Title: Rattus norvegicus Adar – Double-stranded RNA-specific adenosine deaminase [P55266]

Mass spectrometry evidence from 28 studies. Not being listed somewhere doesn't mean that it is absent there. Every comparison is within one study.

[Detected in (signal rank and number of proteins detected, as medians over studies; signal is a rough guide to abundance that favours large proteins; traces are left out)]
R28 cells	no. 610 of 4200 (1 study)
INS-1 832/13 cells	no. 1200 of 3200 (1 study)
INS-1E cells	no. 2100 of 10000 (1 study)
lateral septum	no. 1300 of 3800 (1 study)
neurointermediate lobe of pituitary	no. 2100 of 7400 (2 studies, 1300 to 3000)
INS-1 cells	no. 1800 of 5000 (1 study)
cardiomyocytes	no. 2000 of 5500 (1 study)
atrial cardiomyocytes	no. 1900 of 4400 (1 study)
hippocampus	no. 2700 of 8000 (3 studies, 2300 to 4600)
cortical neurons	no. 2600 of 4700 (1 study)
medial amygdala	no. 2600 of 4500 (1 study)
heart	no. 3200 of 6500 (2 studies, 2400 to 4100)
frontal cortex	no. 3000 of 4800 (1 study)
prostate	no. 2700 of 3900 (1 study)
cultured neuronal cells	no. 3500 of 6300 (1 study)
heart primordium	no. 3800 of 7200 (1 study)
nucleus accumbens	no. 3600 of 5900 (2 studies, 2700 to 4500)
primitive heart tube	no. 4000 of 7100 (1 study)
cerebellar white matter	no. 3300 of 4900 (1 study)
left atrium	no. 3700 of 5600 (1 study)
right atrium	no. 3800 of 5700 (1 study)
spinal cord	no. 4000 of 6200 (3 studies, 2500 to 4900)
NR8383 cells	no. 4100 of 6000 (1 study)

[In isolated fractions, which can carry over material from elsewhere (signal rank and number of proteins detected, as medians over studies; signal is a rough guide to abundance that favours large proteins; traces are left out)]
INS-1E cells, nucleus	no. 470 of 9300 (1 study)
INS-1E cells, membranes	no. 1800 of 9300 (1 study)

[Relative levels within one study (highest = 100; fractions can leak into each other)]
fractions of INS-1E cells: nucleus 100, membranes 10, whole 9, cytoplasm 1

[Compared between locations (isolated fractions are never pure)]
cytoplasm vs total lysate — Rattus norvegicus INS-1E cells — 9.6× lower (n=3)
nucleus vs total lysate — Rattus norvegicus INS-1E cells — 9.7× higher (n=3)